# Oryza sativa LOC_Os10g05069 Alpha-mannosidase

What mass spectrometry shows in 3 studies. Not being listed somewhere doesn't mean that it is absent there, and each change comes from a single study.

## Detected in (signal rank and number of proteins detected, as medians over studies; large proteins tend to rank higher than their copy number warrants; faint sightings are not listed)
seedling; rank 370 of 4200 (1 study)
shoot (Oryza sativa with Rhizoctonia solani); rank 380 of 4300 (1 study)
leaf (Oryza sativa with Magnaporthe oryzae); rank 310 of 2300 (1 study)
shoot; rank 430 of 4300 (1 study)

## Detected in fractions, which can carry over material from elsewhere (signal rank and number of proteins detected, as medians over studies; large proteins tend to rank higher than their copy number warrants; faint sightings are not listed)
shoot, extracellular vesicles; rank 1000 of 3900 (1 study)